## Arabidopsis thaliana At1g04200 Dymeclin [AT1G04200]

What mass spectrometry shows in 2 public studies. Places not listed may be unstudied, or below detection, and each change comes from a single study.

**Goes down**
- Cvi-0 vs Col-0, imbibed seeds, monosomal fraction — seeds of Arabidopsis thaliana accession Cvi-0 vs seeds of Arabidopsis thaliana accession Col-0 — 2.4x (n=3)
- carbon starvation vs control with carbon, in atg7 knockout — Arabidopsis thaliana plants — 3.1x (n=4)
- carbon starvation vs control with carbon, in atg8 nine-gene mutant — Arabidopsis thaliana plants — 2.4x (n=4)